OGK1, glycerol kinase in Oryza sativa

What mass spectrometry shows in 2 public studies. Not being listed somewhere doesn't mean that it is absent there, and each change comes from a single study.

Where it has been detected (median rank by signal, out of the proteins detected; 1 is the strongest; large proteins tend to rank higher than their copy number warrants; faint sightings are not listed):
* seedling — #450 of 4200 (1 study)
* shoot — #1100 of 4300 (1 study)
* shoot (Oryza sativa with Rhizoctonia solani) — #1200 of 4300 (1 study)

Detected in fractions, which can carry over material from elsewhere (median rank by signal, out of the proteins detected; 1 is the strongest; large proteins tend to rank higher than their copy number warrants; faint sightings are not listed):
* shoot, extracellular vesicles — #1000 of 3900 (1 study)